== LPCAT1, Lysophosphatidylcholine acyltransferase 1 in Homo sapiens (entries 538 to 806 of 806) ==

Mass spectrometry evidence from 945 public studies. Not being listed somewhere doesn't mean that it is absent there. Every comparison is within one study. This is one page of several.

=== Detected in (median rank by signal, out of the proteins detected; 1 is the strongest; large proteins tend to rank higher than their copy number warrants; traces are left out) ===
- SET-2 cells — no. 4100 of 5900 (1 study)
- metastatic pancreatic ductal adenocarcinoma tumor — no. 4600 of 7000 (1 study)
- RC-K8 cells — no. 4900 of 7800 (1 study)
- Huh7 cells (Homo sapiens with SARS coronavirus) — no. 4400 of 6500 (1 study)
- SK-MEL-2 cells — no. 4500 of 6600 (1 study)
- giant cell tumor of bone cells — no. 4600 of 7000 (1 study)
- mesenchymal stem cells — no. 4400 of 6300 (3 studies, 1900 to 4900)
- SW1990 cells — no. 4700 of 7000 (1 study)
- Flp-In 293 cells — no. 5000 of 7700 (1 study)
- osteoblasts — no. 4900 of 7100 (1 study)
- LS1034 cells — no. 5400 of 7900 (1 study)

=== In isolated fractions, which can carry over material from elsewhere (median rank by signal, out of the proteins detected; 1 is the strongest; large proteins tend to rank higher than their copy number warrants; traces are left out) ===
- SUM159PT cells, lipid droplets — no. 10 of 620 (1 study)
- THP-1 macrophages, lipid droplets — no. 110 of 1600 (1 study)
- HEK293T cells, SEC61b-positive ER membrane vesicles — no. 140 of 1700 (1 study)
- HEK293T cells, REEP5-positive ER membrane vesicles — no. 230 of 3700 (1 study)
- induced pluripotent stem cells, mitochondria-enriched membranes — no. 300 of 3300 (1 study)
- glioblastoma cells, mitochondria-associated membranes — no. 510 of 7500 (1 study)
- SK-BR-3 cells, membranes — no. 320 of 2500 (1 study)
- lung adenocarcinoma cell lines, membranes — no. 380 of 2200 (1 study)
- NB-EBC1 cells, plasma membrane — no. 640 of 5000 (1 study)
- PNT2 cells, membranes — no. 520 of 3000 (1 study)
- N/TERT keratinocytes, cell surface — no. 510 of 2800 (1 study)
- Ewing sarcoma xenograft tumors, plasma membrane (Homo sapiens with Mus musculus) — no. 420 of 1800 (1 study)
- HT-1197 cells, amyloid fraction — no. 380 of 1500 (1 study)
- NLF cells, plasma membrane — no. 680 of 4300 (1 study)
- SK-N-BE(2)-C cells, plasma membrane — no. 740 of 4900 (1 study)
- NCCIT cells, membranes — no. 620 of 3400 (1 study)
- rhabdomyosarcoma cells, membranes — no. 720 of 4500 (1 study)
- HEK293 cells, mitochondria — no. 830 of 5200 (4 studies, 330 to 990)
- HCT116 cells, membranes — no. 570 of 2400 (1 study)
- NCI-H358 cells in decellularized lung scaffold, extracellular matrix extract (Homo sapiens with Rattus norvegicus) — no. 640 of 3000 (1 study)
- umbilical vein endothelial cells, mitochondria (Homo sapiens with Acinetobacter baumannii) — no. 620 of 2600 (1 study)
- HEK293T cells, mitochondria — no. 680 of 2900 (1 study)
- HEK293 cells, polysome fractions 9-10 — no. 690 of 2900 (1 study)
- SH-SY5Y cells, plasma membrane — no. 890 of 4600 (1 study)
- Kelly cells, plasma membrane — no. 760 of 3400 (1 study)
- MOLM-13 cells, mitochondria — no. 600 of 2100 (1 study)
- iPSC-derived cortical neurons, insoluble fraction — no. 750 of 3200 (1 study)
- neuroblastoma xenograft, plasma membrane — no. 870 of 4300 (1 study)
- SHEP21N cells, membranes — no. 760 of 3200 (1 study)
- AMO-1 cells, cell surface — no. 790 of 3300 (2 studies, 700 to 870)
- HCT116 cells, nucleus — no. 970 of 4700 (1 study)
- IMR-5 cells, plasma membrane — no. 1000 of 4500 (1 study)
- A549 cells, late endosomes (Homo sapiens with Influenza A virus) — no. 1400 of 7200 (1 study)
- U2OS cells, mitochondrial membranes — no. 980 of 3600 (1 study)
- SK-N-AS cells, plasma membrane — no. 1100 of 4400 (1 study)
- LNCaP cells, extracellular vesicles — no. 1000 of 3800 (1 study)
- A549 cells, early endosomes (Homo sapiens with Influenza A virus) — no. 1500 of 7400 (1 study)
- NBL-S cells, plasma membrane — no. 1200 of 4800 (1 study)
- HEK293T cells, microsomes — no. 1400 of 6400 (1 study)
- LAPC-4 cells, extracellular vesicles — no. 1300 of 5600 (1 study)
- IMR-90 cells, insoluble fraction — no. 1500 of 7300 (1 study)
- PC-3 cells, membranes — no. 1200 of 4600 (1 study)
- HEK293F cells, cytoplasm — no. 1400 of 5700 (1 study)
- retina, lysis buffer extract — no. 1300 of 4400 (1 study)
- IMR-90 cells, soluble fraction — no. 1700 of 7100 (1 study)
- NGP cells, plasma membrane — no. 1600 of 5500 (1 study)
- engineered vascular tissue, soluble extract — no. 2200 of 8100 (1 study)
- engineered vascular tissue, ECM-enriched extract (guanidine) — no. 2200 of 7800 (1 study)

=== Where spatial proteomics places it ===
- endoplasmic reticulum — Flp-In 293 cells, MRC-5 cells, fibroblasts, HFFF2 cells, U2OS cells, HEK293 cells, SGBS adipocytes, THP-1 cells, iNeurons, CFBE41o- cells, A549 cells

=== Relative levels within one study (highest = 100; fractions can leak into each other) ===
- biliary tract cancer cell lines 100, kidney cancer cell lines 40, endometrium cancer cell lines 37, breast cancer cell lines 32, down to haematopoietic and lymphoid cancer cell lines 19
- PC-3 cells 100, ABC-1 cells 36, RERF-LC-KJ cells 7
- SK-BR-3 cells 100, HCC1954 cells 98, MCF7 cells 73, BT-549 cells 46, down to HCC1187 cells 33
- MCF7 cells 100, BT-20 cells 69, CAL-51 cells 51, HCC1143 cells 49, down to SUM149PT cells 28
- HCC2157 cells 100, SUM185PE cells 60, MDA-MB-231 cells 55, BT-549 cells 46, down to HCC1599 cells 32
- induced pluripotent stem cells 100, cortical neurons 34, neural progenitor cells 18
- induced pluripotent stem cells 100, embryoid bodies 62, foreskin fibroblasts 27
- induced pluripotent stem cells 100, HT-29 cells 56, RKO cells 55
- RS4;11 cells cell surface 100, EBV B lymphoblastoid cells cell surface 82, BV-173 cells cell surface 46, REH cells cell surface 43, down to SUP-B15 cells cell surface 12
- OCI-AML3 cells 100, ME-1 cells 81, THP-1 cells 74, RS4;11 cells 68, down to UT-7 cells 11
- SK-MEL-3 cells 100, SH-4 cells 89, A375 cells 52, RPMI-7951 cells 36, down to SK-MEL-1 cells 17
- SU.86.86 cells 100, TT cells 92, KYSE-270 cells 41, COR-L24 cells 38
- lung alveoli 100, fibroblastic foci 15, mature scar 14
- SK-BR-3 cells membranes 100, PNT2 cells membranes 60, Caco-2 cells membranes 12
- MKN cells 100
- induced pluripotent stem cells 100, HUVEC 34, iPSC-derived endothelial cells 28
- HuH-6 cells 100, SNU-182 cells 81, SNU-387 cells 73, HLF cells 47, down to Huh7 cells 9
- MCF7 cells 100, NCI-H1975 cells 51, NCI-H2030 cells 42, A431 cells 26, down to K562 cells 8
- HPAC cells 100, MIA PaCa-2 cells 66, PANC-1 cells 42, Panc 10.05 cells 28, down to SW1990 cells 10
- Huh-6 cells 100, SNU-182 cells 81, SNU-387 cells 71, HLF cells 47, down to Huh7 cells 9
- astrocytes 100, GIN31 cells 85, GIN28 cells 78, GIN8 cells 35
- GIN31 cells membranes 100, astrocytes membranes 73, GIN28 cells membranes 64, GIN8 cells membranes 34
- CaOV3 cells 100, SK-OV-3 cells 90, IGROV1 cells 55, JHOC-5 cells 51, down to ES-2 cells 31
- NOMO-1 cells 100, MOLM-16 cells 55, K562 cells 48
- fractions of HEK293T cells: REEP5-positive ER membrane vesicles 100, microsomes 14, whole 4
- fractions of HEK293T cells: SEC61b-positive ER membrane vesicles 100, microsomes 18, whole 6
- fractions of MDA-MB-231 cells: motile vesicles 100, large extracellular vesicles 81, blebbisomes 74, small extracellular vesicles 13

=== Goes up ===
- human 22Rv1 prostate cancer cells vs human RWPE-1 benign prostate epithelial cells; 22Rv1 prostate cancer cells vs benign RWPE-1 cells, both in MEM: 1.7x (n=3)
- human A673 Ewing sarcoma cells; 3D culture vs 2D adherent culture, control shGFP cells: 1.3x (n=3)
- human ASC/TERT1 adipose-derived mesenchymal stem cells carrying an empty vector; osteogenic induction for 14 days vs growth medium (day 0), mock control cells: 2.8x (n=3)
- human ASC/TERT1 adipose-derived mesenchymal stem cells carrying a control shRNA vector; osteogenic induction for 14 days vs growth medium (day 0), control shRNA cells: 3.1x (n=3)
- primary B cells isolated from human peripheral blood and cultured; EBV infection (2 days) vs uninfected: 1.4x (n=3)
- human bone marrow-derived mesenchymal stromal cells expanded in culture; adipogenic differentiation (14 days) vs undifferentiated: 3.2x (n=5)
- human BT-12 atypical teratoid/rhabdoid tumor cells; KIF3A knockdown vs control siRNA: 1.7x (n=4)
- human BT-549 breast cancer cells vs human MCF-10A breast epithelial cells; BT-549 triple-negative breast cancer cells vs non-tumorigenic MCF-10A cells: 4.8x (n=9)
- human C3A hepatocellular carcinoma cells; 3D culture vs 2D culture: 2x (n=3)
- human clear cell renal cell carcinoma (ccRCC) cell line cells; STBD1 siRNA knockdown vs control siRNA: 1.9x (n=3)
- brain microvessels isolated from post-mortem human cortex; development group (neonates and infants) vs children and adults: 3.1x (n=10)
- primary chronic lymphocytic leukemia B cells from peripheral blood of patients, cultured ex vivo; 96 h after BCR stimulation vs before stimulation: 1.7x (n=6)
- colon tissue from colorectal cancer patients; colorectal cancer tumor vs adjacent normal tissue: 2.2x (n=45)
- cultured human cells (FamC set); Torin plus ATR inhibitor vs Torin alone: 1.7x (n=4)
- cultured human cells (FamB set); Torin plus ATR inhibitor vs Torin alone: 1.5x (n=4)
- cultured human cells; STM METTL3 inhibitor vs DMSO: 1.5x (n=4)
- normal human dermal fibroblasts cultured in vitro; conversion into adipocyte-like cells vs non-converted fibroblasts: 6.8x (n=6)
- human gingival fibroblasts cultured in vitro; HSV-1 infection 48 h vs 0 h: 1.6x (n=3)
- human gingival fibroblasts cultured in vitro; HSV-1 infection 72 h vs 0 h: 1.5x (n=3)
- mitochondria isolated from human HEK293 cells; GTPBP8 knockout vs wild type: 2.3x (n=3)
- human HEK293T cells; chronic heat stress 39 °C for 4 days vs 37 °C, wild type: 1.7x (n=3)
- human HEK293T cells; DMAC1 knockout vs wild type: 1.6x (n=3)
- human HEK293T cells; MG132 vs DMSO in complete medium: 2.4x (n=4)
- human HFF-1 foreskin fibroblasts; HCMV infection (72 h) vs mock, in wild-type cells: 1.9x (n=4)
- human HFF-1 foreskin fibroblasts; HCMV infection (72 h) vs mock, in ZAP knockout cells: 1.8x (n=4)
- human HT-1080 fibrosarcoma cells; RSL3 vs vehicle (DMSO): 1.4x (n=3)
- H9 human embryonic stem cells differentiating into induced neurons by NGN2 induction; day 1 vs day 0 of neuronal differentiation: 1.3x (n=2)
- human induced pluripotent stem cells 201B7 vs human dermal fibroblasts HDF1388 in culture; iPSC 201B7 vs parental dermal fibroblasts: 3.2x (n=3)
- human NGN3-inducible iPSC-derived neurons (NGN3m line) differentiated in culture; day 5 vs day 3 of doxycycline-induced NGN3 differentiation: 3.1x (n=3)
- human K029A melanoma cells; pitavastatin (24 h) vs DMSO, in BRAF-inhibitor resistant cells: 1.3x (n=3)
- human K029A melanoma cells; chronic BRAF-inhibitor resistant vs parental, both DMSO-treated: 1.6x (n=3)
- human K562 leukemia cells; CDS2 knockout vs control sgRNA: 1.8x (n=4)
- human K562 chronic myeloid leukemia cells and their imatinib-resistant derivative ImR; imatinib-resistant ImR vs parental K562, both drug-free: 1.7x (n=4)
- iPSC-derived kidney organoids at day 25 of differentiation; hypoxia (1% O2, 48 h) then 5-day normoxic recovery vs normoxia at day 25: 1.8x (n=4)
- liver tissue from patients with hepatocellular carcinoma; hepatocellular carcinoma tumor vs adjacent non-tumor tissue: 2.2x (n=124)
- membrane proteins from human lung adenocarcinoma cell lines; CL1-5 cell line vs CL1-0 cell line: 2.5x (n=3)
- human MCF7 breast cancer cells; tamoxifen-resistant (TAMR) vs parental, both serum-starved and unstimulated: 1.6x (n=3)
- human MCF7 breast cancer cells; tamoxifen-resistant (TAMR) cells with 4-hydroxytamoxifen vs parental cells in normal medium: 1.9x (n=3)
- human MDA-MB-231 breast cancer cells; palbociclib (7 days) vs DMSO, in serum-containing medium: 1.6x (n=2)
- human MDA-MB-231 breast cancer cells; palbociclib (7 days) vs DMSO, serum-free medium for the last 24 h: 1.4x (n=3)
- human MDA-MB-231 breast cancer cells vs human MCF-10A breast epithelial cells; MDA-MB-231 triple-negative breast cancer cells vs non-tumorigenic MCF-10A cells: 1.6x (n=9)
- human MDA-MB-231 triple-negative breast cancer cells; radioresistant vs parental (radiosensitive): 2.7x (n=3)
- mitochondria isolated from COX4I1-knockout human MOLM-13 leukemia cells; wild-type COX4I1 cDNA vs empty vector: 1.4x (n=3)
- human primary myoblasts from quadriceps muscle; Zika virus Pf13 (48 h) vs mock-infected: quantified only in Pf13 48 h (n=3)
- human OCI-Ly18 diffuse large B cell lymphoma cells; EZH2 inhibitor vs DMSO: 1.8x (n=4)
- human OCI-Ly18 diffuse large B cell lymphoma cells; DOT1L inhibitor plus EZH2 inhibitor vs DMSO: 1.5x (n=4)
- human PaTu-8988T pancreatic cancer cells; 5 uM brequinar (24 h) vs DMSO: 1.3x (n=3)
- human PC3 prostate cancer cells vs human RWPE-1 benign prostate epithelial cells; PC3 prostate cancer cells vs benign RWPE-1 cells, both in MEM: 4.7x (n=3)
- human RC-K8 lymphoma cell clones; ZNF217 knockout vs wild type: 1.6x (n=4)
- human induced pluripotent stem cell-derived retinal pigment epithelium monolayers; 48 h after enzymatic dissociation vs undissociated monolayer: 1.3x (n=3)
- human RPE1 cells arrested in G1 with palbociclib; palbociclib alone (enlarged) vs palbociclib plus Torin1 for 6 days: 1.5x (n=3)
- human SH-SY5Y neuroblastoma cells; retinoic acid in 10% FBS for 6 days vs undifferentiated: 2.2x (n=3)
- human SH-SY5Y neuroblastoma cells; retinoic acid then retinoic acid plus TPA in 10% FBS for 6 days vs undifferentiated: 1.8x (n=3)
- human SH-SY5Y neuroblastoma cells; retinoic acid in 3% FBS for 6 days vs undifferentiated: 1.9x (n=3)
- human SH-SY5Y neuroblastoma cells; retinoic acid then retinoic acid plus TPA in 3% FBS for 6 days vs undifferentiated: 1.7x (n=3)
- human THP-1 monocytic cells; 40 nM bis-HTE-dd-cGAMP for 18 h vs untreated: 2.5x (n=4)
- PMA-differentiated human THP-1 macrophages; MVA infection (12 h) vs mock-infected (12 h): 1.4x (n=2)
- PMA-differentiated human THP-1 macrophages; MVA infection with cytosine arabinoside (12 h) vs mock-infected (12 h): 1.3x (n=2)
- human TIG-3 diploid fibroblasts; H-RAS G12V transformed vs hTERT/SV40 immortalized: 2.1x (n=4)
- human U-2 OS osteosarcoma cells; CPSF6 knockdown vs non-silencing control, both at 37 °C: 1.5x (n=4)
- human U-2 OS osteosarcoma cells; CPSF6 knockdown vs non-silencing control, both at 32 °C: 2x (n=4)
- human U-2 OS osteosarcoma cells; CPSF6 knockdown vs non-silencing control, both at 39 °C: 1.5x (n=4)
- human WPMY-1 prostate stromal cells; miR-141 overexpression vs scrambled control: quantified only in miR-141 overexpression (n=3)

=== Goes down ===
- chromatin fraction of human BLaER1 cells; 24 h after induction vs uninduced, both DMSO vehicle: 1.6x (n=3)
- primary human brain microvascular endothelial cells; paraquat (100 µM, 24 h) vs untreated: 1.8x (n=3)
- human cerebral organoids derived from stem cells; day 25 vs day 0 of differentiation: 1.6x (n=4)
- human cerebral organoids derived from stem cells; day 43 vs day 0 of differentiation: 1.8x (n=4)
- human cerebral organoids derived from stem cells; day 70 vs day 0 of differentiation: 1.6x (n=4)
- human cerebral organoids derived from stem cells; day 120 vs day 0 of differentiation: 1.7x (n=4)
- differentiated epithelial cells of human colon organoids grown in vitro vs stem cells of human colon organoids grown in vitro; differentiated cells vs stem cells: 1.8x (n=3)
- cultured human cells (FamC set); Torin vs DMSO: 1.7x (n=4)
- cultured human cells (FamB set); Torin vs DMSO: 1.3x (n=4)
- human neocortex-derived neuroepithelial stem cell cultures; 120 days of differentiation vs undifferentiated stem cells: 1.7x (n=2)
- embryoid bodies differentiated from human hi12 iPSCs vs human hi12 induced pluripotent stem cells; embryoid bodies vs iPSCs: 1.5x (n=3)
- human HCT116 colorectal cancer cells; BRG1 knockout after 8 months vs early time point: 1.4x (n=2)
- human HCT116 colorectal cancer cells; CSC-enriched spheroids in serum-free 3D culture vs adherent parental cells in serum-containing medium: 2.7x (n=3)
- human HEK293 cells; MRPS31 knockout vs wild type: 1.7x (n=4)
- human HEK293T cells; cysteine-free medium vs complete medium (24 h): 1.6x (n=4)
- human induced pluripotent stem cells undergoing hepatogenic differentiation; day 12 of hepatogenic differentiation vs day 0 undifferentiated: 5.8x (n=4)
- hepatic progenitor cells (day 9 of differentiation) derived from human embryonic stem cells; HNF4A DNA-binding domain deletion vs wild type, at day 9: 1.8x (n=4)
- immature hepatocytes (day 16 of differentiation) derived from human embryonic stem cells; HNF4A DNA-binding domain deletion vs wild type, at day 16: 2x (n=4)
- human HG-3 chronic lymphocytic leukaemia cells, fludarabine-resistance model 3 (doubling exposure); fludarabine-resistant vs sensitive cells, both with DMSO: 2x (n=4)
- human HT-29 colorectal adenocarcinoma cells; 50 µM mitragynine (24 h) vs DMSO vehicle: 1.7x (n=5)
- induced hepatocytes differentiated from human iPSCs in culture vs human induced pluripotent stem cells; induced hepatocytes vs iPSCs, both control: 2.8x (n=5)
- H9 human embryonic stem cells differentiating into induced neurons by NGN2 induction; day 4 vs day 0 of neuronal differentiation: 1.6x (n=2)
- H9 human embryonic stem cells differentiating into induced neurons by NGN2 induction; day 6 vs day 0 of neuronal differentiation: 1.8x (n=2)
- H9 human embryonic stem cells differentiating into induced neurons by NGN2 induction; day 8 vs day 0 of neuronal differentiation: 2.1x (n=2)
- H9 human embryonic stem cells differentiating into induced neurons by NGN2 induction; day 10 vs day 0 of neuronal differentiation: 2.4x (n=2)
- H9 human embryonic stem cells differentiating into induced neurons by NGN2 induction; day 12 vs day 0 of neuronal differentiation: 1.7x (n=2)
- human iPSC-derived NGN2-induced glial-free excitatory neurons (igNeurons) differentiated from iPSCs; day 40 neurons vs undifferentiated iPSCs: 3.1x (n=3)
- human iPSC-derived cardiomyocytes; day 60 vs day 5 of maturation, wild type: 5.1x (n=3)
- human iPSC-derived endothelial cells vs human induced pluripotent stem cells; iPSC-derived endothelial cells (day 21) vs undifferentiated iPSCs: 3.1x (n=3)
- human induced pluripotent stem cells differentiated into keratinocytes in culture; day 17 of differentiation vs day 0: 1.6x (n=5)
- human KOLF2.1J iPSCs differentiated into neurons in culture; day 3 of neuronal differentiation vs undifferentiated iPSCs: 1.7x (n=5)
- human NGN3-inducible iPSC-derived neurons (NGN3m line) differentiated in culture; day 3 vs day 0 of doxycycline-induced NGN3 differentiation: 3.1x (n=3)
- human Ff-I01 iPSCs differentiated into hepatocyte-like cells in 2D culture; day 21 of differentiation vs day 0 iPSCs: 1.4x (n=3)
- human jejunal enteroids derived from adult stem cells; basal-out suspension culture vs Matrigel culture, both in differentiation medium for 6 days: 3.1x (n=4)
- human jejunal enteroids derived from adult stem cells; apical-out suspension culture vs Matrigel culture, both in differentiation medium for 6 days: 4.5x (n=4)
- immortalized human KM155C25 skeletal muscle satellite cells; differentiation day 3 (72 h) vs proliferating myoblasts (day -1): 1.3x (n=3)
- immortalized human KM155C25 skeletal muscle satellite cells; differentiation day 4 (96 h) vs proliferating myoblasts (day -1): 1.4x (n=3)
- fresh-frozen tumour tissue from patients with liver or bile duct cancers; hepatocellular carcinoma vs intrahepatic cholangiocarcinoma on normal liver: 2.4x (n=6)
- lung tissue of non-small cell lung cancer patients; lung tumor vs normal tumor-adjacent tissue: 2.1x (n=25)
- early-stage non-small cell lung cancer tumours; squamous cell carcinoma vs adenocarcinoma: 1.8x (n=32)
- primary non-small cell lung tumours from patients; squamous cell carcinoma vs adenocarcinoma: 3.6x (n=24)
- human MO3.13 oligodendroglial cell line; PMA vs untreated: 1.5x (n=3)
- in vitro polarized macrophages derived from blood monocytes of healthy donors; M1 polarization (LPS + IFN-gamma) vs M2 polarization (IL-4 + IL-13): 3x (n=3)
- primary human myotubes differentiated in culture from skeletal muscle myoblasts in serum-free medium; IGF1 supplementation vs none, day 5 of differentiation: 2.3x (n=4)
- primary human myotubes differentiated in culture from skeletal muscle myoblasts in serum-free medium; day 10 vs day 1 of differentiation, without IGF1: 3.2x (n=4)
- primary human myotubes differentiated in culture from skeletal muscle myoblasts in serum-free medium; day 10 vs day 1 of differentiation, with IGF1: 3.5x (n=4)
- neural progenitor cells differentiated from human induced pluripotent stem cells vs human induced pluripotent stem cells; neural progenitor cells vs pluripotent stem cells: 5.4x (n=6)
- 3D neural stem cell spheroids derived from human SBAD2 iPSCs by neural induction vs human SBAD2 induced pluripotent stem cells; day 21 neural stem cells vs day 0 iPSCs: 2x (n=5)
- human PaTu-8902 pancreatic cancer cells; 5 uM brequinar (7 days) vs DMSO: 1.3x (n=3)
- in vitro differentiated human SGBS adipocytes; rosiglitazone vs DMSO (4 days): 1.5x (n=4)
- in vitro differentiated human SGBS adipocytes; rosiglitazone vs DMSO (8 days): 1.6x (n=3)
- human SH-SY5Y neuroblastoma cells; differentiated vs undifferentiated, wild type: 1.7x (n=3)
- human SKOV3-IP1 ovarian cancer cells; 500 nM decitabine vs untreated: 1.7x (n=3)
- human pluripotent stem cells differentiating into cerebral organoids; 4 days vs 0 min of differentiation: 1.3x (n=4)
- human pluripotent stem cells differentiating into cerebral organoids; 8 days vs 0 min of differentiation: 1.3x (n=4)
- human SW620 colorectal cancer cells; oxaliplatin vs untreated, both with OGT knockdown: 3.9x (n=3)
- human SW620 colorectal adenocarcinoma cells vs human SW480 colorectal adenocarcinoma cells; SW620 vs SW480 cells: 1.6x (n=3)
- PMA-differentiated human THP-1 macrophages vs human THP-1 cells; PMA-differentiated M0 macrophages vs undifferentiated THP-1 monocytes: 2.3x (n=3)
- human U251 glioblastoma cells carrying doxycycline-inducible shRNA; DYRK1A knockdown (doxycycline 72 h) vs same cells without doxycycline: 1.6x (n=3)
- human U-2 OS osteosarcoma cells; 32 °C vs 37 °C in non-silencing control cells: 1.9x (n=4)
- human U-2 OS osteosarcoma cells; 32 °C vs 37 °C in CPSF6 knockdown cells: 1.5x (n=4)
- human U937 promonocytic cells; prostratin vs untreated: 1.4x (n=3)
- tissue-engineered human veins; reconditioning with whole blood vs decellularized: 1.7x (n=15)
- human WERI-RB1 retinoblastoma cells; etoposide-resistant WERI-ETOR vs parental WERI-RB1: 3.8x (n=5)

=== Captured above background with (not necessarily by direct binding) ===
- anti-HA pull-downs of ER-enriched post-mitochondrial fractions from human A549 cells; calnexin-HA pull-down vs untagged-cell pull-down, mock-infected: quantified only in CNX-HA mock (n=6)
- StcE E447D mucin pull-downs from human Capan-2 pancreatic cancer cell lysate vs human Capan-2 pancreatic cancer cell lysate; StcE E447D pull-down vs unenriched lysate: 13x (n=3)
- anti-FLAG pull-downs from human cultured cells; COA7-Flag pull-down vs wild-type control, Triton X-100: quantified only in COA7-Flag TX (n=3)
- neutravidin pull-downs of clicked probe-labeled proteins from human epithelial cancer cells; x-alk-TA probe with UV vs without UV: 3.3x (n=4)
- anti-FLAG pull-downs from human HaCaT keratinocytes expressing FLAG-tagged dengue virus envelope protein; wild-type envelope pull-down vs control pull-down: 4.2x (n=3)
- anti-FLAG pull-downs from human HaCaT keratinocytes expressing FLAG-tagged dengue virus envelope protein; E273T envelope pull-down vs control pull-down: 7x (n=3)
- GFP-Trap pull-downs from human HEK-293 T-REx Flp-In cells; GFP-METTL9 pull-down vs GFP alone: 4.8x (n=3)
- anti-FLAG pull-downs from human HEK293 cells stably expressing Gαq with doxycycline-inducible FLAG-RhoA; FLAG-RhoA induced with doxycycline vs no doxycycline: 2.1x (n=3)
- anti-FLAG pull-downs from human Flp-In T-REx HEK-293 cells expressing BirA-FLAG-GATAD1; wild-type GATAD1 pull-down vs non-induced control: 2.1x (n=3)
- Strep-Tactin pull-downs from human HEK293 cells with doxycycline-induced tagged protein expression; SLC12A6 pull-down vs GFP-SH control pull-down: 10x (n=2)
- Strep-Tactin pull-downs from human HEK293 Jump-In cells expressing Strep-HA tagged bait; SLC6A8 wild-type pull-down vs GFP alone: 8.4x (n=2)
- anti-FLAG pull-downs from human HEK293 cells; PKA C alpha W197R pull-down vs negative control: 7.1x (n=2)
- Strep affinity pull-downs from human HEK293T cells; TwinStrep-AMPK alpha1 pull-down vs vector control pull-down: 3.9x (n=3)
- anti-GFP BiCAP pull-downs from human HEK293T cells co-expressing V1 and V2 constructs; FAM134B BiCAP pull-down vs control vector pull-down: 3.2x (n=3)
- anti-GFP BiCAP pull-downs from human HEK293T cells co-expressing V1 and V2 constructs; FAM134B BiCAP pull-down vs control vector pull-down, both with Torin 1: 3.1x (n=3)
- pull-downs of SFB-tagged proteins from human HEK293T cells; SFB-FAM134B pull-down vs SFB-empty pull-down, both with non-targeting siRNA: 4.2x (n=3)
- anti-EGFP pull-downs from human HEK293T cells; EGFP-SEPT6 with RID-CA pull-down vs empty vector control: 2.3x (n=3)
- anti-FLAG pull-downs from human HEK293T cells co-expressing PLD3 and FICD; PLD3-FLAG pull-down vs untagged PLD3 control: 6x (n=3)
- anti-FLAG pull-downs from human HEK293T cells co-expressing FICD and PLD3; FICD-FLAG pull-down vs untagged FICD control: 3.3x (n=3)
- streptavidin pull-downs from ER membrane fractions of human HEK293T cells treated with oleic acid; TurboID-TMEM120A vs TurboID-NES: 5.5x (n=3)
- anti-FLAG pull-downs from human MDA-MB-231 cells; Flag-UBL3 pull-down vs Flag empty vector: 7.8x (n=3)
- anti-FLAG pull-downs from human MDA-MB-231 cells; Flag-UBL3 pull-down vs Flag-UBL3 C113/114A mutant pull-down: 6.1x (n=3)
- anti-HA pull-downs from human SH-SY5Y cells stably expressing HA-FLAG-tagged proteins; HA-FLAG-CCNF pull-down vs HA-FLAG-TBC1D7 pull-down: 15x (n=3)
- biotin-neutravidin enrichments of photo-crosslinked, clicked proteins from human SJSA-1 osteosarcoma cells; probe PP-2 vs parent compound without probe: quantified only in probe (n=4)
- BioID proximity-labelled proteins from human T-REx HEK293 cells; Env BioID vs negative control: 3.1x (n=4)
- BioID proximity-labelled proteins from human T-REx HEK293 cells; NS4A BioID vs negative control: 4.5x (n=4)
- BioID proximity-labelled proteins from human T-REx HEK293 cells; NS4B BioID vs negative control: 4x (n=4)
- anti-GFP nanobody pull-downs from nuclear extracts of human U2OS cells; YFP-PML pull-down vs wild-type control pull-down, both untreated: 3.4x (n=4)
- anti-GFP nanobody pull-downs from nuclear extracts of human U2OS cells; YFP-PML pull-down vs wild-type control pull-down, both treated with 1 uM arsenic for 2 h: 12x (n=4)
- anti-GFP pull-downs from human U2OS cells; GFP-VPS4a pull-down vs GFP control pull-down: 4.2x (n=3)

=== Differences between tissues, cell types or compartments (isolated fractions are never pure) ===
- FACS-sorted T cell populations from peripheral blood of healthy adult volunteers; MAIT cells vs non-MAIT CD8+ T cells: 2.9x higher (n=3)
- Homo sapiens CD4+ T cells; membrane/organelle fraction vs cytosol, resting cells: 4.7x higher (n=3)
- Homo sapiens; embryonic stem cells vs foreskin fibroblasts: 1.7x higher (n=3)
- Homo sapiens; fibroblastic focus vs adjacent alveoli: 6.5x lower (n=6)
- laser-capture microdissected formalin-fixed lung tissue from humans; fibroblastic foci vs IPF alveoli: 20x lower (n=12)
- Homo sapiens; fibroblasts vs iPSCs: 3.6x lower (n=3)
- Homo sapiens; foreskin fibroblasts vs H9 embryonic stem cells: 1.5x lower (n=3)
- Homo sapiens; foreskin fibroblasts vs HS980 embryonic stem cells: 1.5x lower (n=3)
- Homo sapiens foreskin fibroblasts; nuclear vs cytoplasmic fraction, mock-infected: 1.6x lower (n=3)
- Homo sapiens HEK293F cells; nuclear fraction vs cytoplasmic fraction: 7x lower (n=4)
- human HEK293T cells expressing cleavable epitope-tagged REEP5; microsomes vs cell lysate: 3.1x higher (n=3)
- human HEK293T cells expressing cleavable epitope-tagged SEC61b; microsomes vs cell lysate: 2.4x higher (n=3)
- Homo sapiens; HT-29 cells vs iPSCs: 1.8x lower (n=3)
- Homo sapiens; HUVECs vs iPSCs: 2.9x lower (n=3)
- Homo sapiens; hiPS cells vs HEK293 cells, both carrying inducible KRAB-dCas9: 5.3x higher (n=3)
- Homo sapiens; KURAMOCHI vs CAOV3 cells: 3.2x lower (n=6)
- sorted cells of the IDH1-mutant astrocytoma-derived line LGG275 after growth factor withdrawal; CD44-negative GLAST-negative oligodendrocyte-like cells vs CD44-positive GLAST-positive astrocyte-like cells: 1.6x lower (n=3)
- laser-microdissected formalin-fixed paraffin-embedded lung sections from people with idiopathic pulmonary fibrosis; blood vessels vs alveoli: 7.4x lower (n=3)
- extracellular vesicles from human MDA-MB-231 breast cancer cells; MoVes vs small EVs: 7x higher (n=3)
- human neural stem cells; nucleus vs cytosol: 1.8x higher (n=4)
- Homo sapiens; RKO cells vs iPSCs: 1.8x lower (n=3)
- Homo sapiens; SCC-25 cells vs HSC-6 cells: 1.9x higher (n=3)
- Homo sapiens; fibroblast-like synoviocytes vs mesenchymal stromal cells: 1.6x higher (n=5)

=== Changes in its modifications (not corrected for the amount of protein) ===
- S14 phosphorylation (Q8NF37): human PANC-1 pancreatic carcinoma cells; vvDD-IL2 vaccinia virus infection vs mock: 3.5x higher (n=4)
- S15 phosphorylation (Q8NF37): human PANC-1 pancreatic carcinoma cells; vvDD-IL2 vaccinia virus infection vs mock: 3.5x higher (n=4)